Thioredoxin Y2, chloroplastic (At1g43560) in Arabidopsis thaliana [Q8L7S9]

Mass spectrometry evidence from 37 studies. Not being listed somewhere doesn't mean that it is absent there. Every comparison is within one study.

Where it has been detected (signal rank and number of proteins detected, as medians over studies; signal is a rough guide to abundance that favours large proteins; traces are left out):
- leaf | #880 of 2900 (10 studies, middle half 710 to 1400)
- rosette | #1300 of 4600 (2 studies, 960 to 1700)
- seedling | #1300 of 4100 (12 studies, middle half 1200 to 1600)
- whole plant | #1500 of 4800 (4 studies, 880 to 2100)
- seedling (Arabidopsis thaliana with Actinacidiphila cocklensis) | #1500 of 2400 (1 study)
- shoot | #2100 of 4400 (3 studies, 1900 to 3300)
- leaf epidermis (Arabidopsis thaliana with Fusarium graminearum) | #2200 of 3600 (1 study)
- leaf epidermis | #2400 of 3700 (1 study)

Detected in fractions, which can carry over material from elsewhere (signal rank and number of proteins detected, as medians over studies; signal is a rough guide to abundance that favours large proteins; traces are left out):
- leaf apoplast, apoplastic fluid | #500 of 1800 (1 study)
- chloroplasts | #840 of 3700 (1 study)
- shoot, thylakoids | #770 of 2600 (1 study)

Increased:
- Arabidopsis thaliana cell suspension cultures | light-grown vs dark-grown | 1.9x (n=4)

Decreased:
- leaves of 28-day-old Arabidopsis thaliana plants | pNHP1 line vs wild type | 1.5x (n=3)
- seeds of Arabidopsis thaliana accession Cvi-0 vs seeds of Arabidopsis thaliana accession Col-0 | Cvi-0 vs Col-0, imbibed seeds, monosomal fraction | 8.7x (n=3)
- Arabidopsis thaliana plants | carbon starvation vs control with carbon, in atg5 knockout | 3x (n=4)
- Arabidopsis thaliana plants | nitrogen starvation vs control with nitrogen, in atg7 knockout | 4.5x (n=4)
- Arabidopsis thaliana plants | nitrogen starvation vs control with nitrogen, in atg8 nine-gene mutant | 5.2x (n=4)